== A0A5F4BYJ5 Uncharacterized protein in Canis lupus ==

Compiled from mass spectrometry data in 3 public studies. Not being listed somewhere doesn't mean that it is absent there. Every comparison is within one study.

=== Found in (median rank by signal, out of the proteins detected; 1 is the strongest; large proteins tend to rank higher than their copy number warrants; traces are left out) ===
  cerebrospinal fluid — rank 520 of 1000 (1 study)

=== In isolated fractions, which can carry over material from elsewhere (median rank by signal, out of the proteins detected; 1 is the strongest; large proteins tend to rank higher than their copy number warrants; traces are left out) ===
  blood serum, depleted of abundant proteins — rank 5 of 370 (1 study)
  proximal colon, mucus — rank 29 of 3200 (1 study)
  distal colon, mucus — rank 50 of 3600 (1 study)
  ileum, mucus — rank 53 of 3100 (1 study)
  jejunum, mucus — rank 72 of 3500 (1 study)
  cecum, mucus — rank 100 of 2700 (1 study)
  duodenum, mucus — rank 130 of 3300 (1 study)